**Glutathione S-transferase kappa 1 (gstk-1), Caenorhabditis elegans**

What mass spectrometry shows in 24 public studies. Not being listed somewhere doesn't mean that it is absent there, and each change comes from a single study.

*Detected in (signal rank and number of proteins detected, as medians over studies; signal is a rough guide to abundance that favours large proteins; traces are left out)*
  L4 larva [no. 870 of 6000 (1 study)]
  intestine [no. 980 of 2100 (1 study)]
  larva [no. 1300 of 3300 (1 study)]
  whole body [no. 1600 of 5100 (7 studies, 740 to 2000)]
  whole organism [no. 2000 of 4500 (4 studies, 1200 to 2400)]
  dauer larva [no. 1700 of 3100 (1 study)]
  young adult [no. 2200 of 5200 (2 studies, 1500 to 2900)]
  whole animal [no. 2400 of 4700 (4 studies, 190 to 2900)]
  gravid adult [no. 2300 of 3400 (1 study)]

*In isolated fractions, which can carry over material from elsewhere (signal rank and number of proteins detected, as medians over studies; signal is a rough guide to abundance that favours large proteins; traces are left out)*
  L4 larva, mitochondria [no. 930 of 5900 (1 study)]

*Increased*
  mobility class C vs mobility class B, in single whole aged Caenorhabditis elegans worms: 2.3-fold (n=10)

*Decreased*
  day 6 vs day 0, wild type, in insoluble protein aggregates from Caenorhabditis elegans: 2.5-fold (n=3)
  day 15 vs day 1 of adulthood, wild type, in whole adult C. elegans worms: 2-fold (n=4)

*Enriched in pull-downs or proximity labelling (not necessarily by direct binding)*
  TurboID::PRG-1 pull-down vs TurboID::PIE-1 3'UTR control, in TurboID proximity-labelling pull-downs from adult Caenorhabditis elegans: 2.4-fold (n=3)
  UV-crosslinked vs non-crosslinked oligo(dT) capture, wild type, in oligo(dT) pull-downs from young adult wild-type Caenorhabditis elegans worms: quantified only in WT crosslinked (n=2)
  UV-crosslinked vs non-crosslinked oligo(dT) capture, vhl-1(ok161) mutant, in oligo(dT) pull-downs from young adult vhl-1(ok161) mutant Caenorhabditis elegans worms: quantified only in vhl-1 crosslinked (n=2)
  UNC-45-miniTurbo proximity labelling vs muscle cytosolic TurboID, in streptavidin pull-downs from young adult Caenorhabditis elegans with transgenes expressed in body wall muscle: quantified only in UNC-45 miniTurbo (n=5)

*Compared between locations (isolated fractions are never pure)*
  gonad vs intestine, single-worm tissue, in Caenorhabditis elegans: 9.7-fold lower (n=6)
  gonad vs intestine, tissue pooled from five worms, in Caenorhabditis elegans: 24-fold lower (n=4)
  gonad vs intestine, in Caenorhabditis elegans: 26-fold lower (n=3)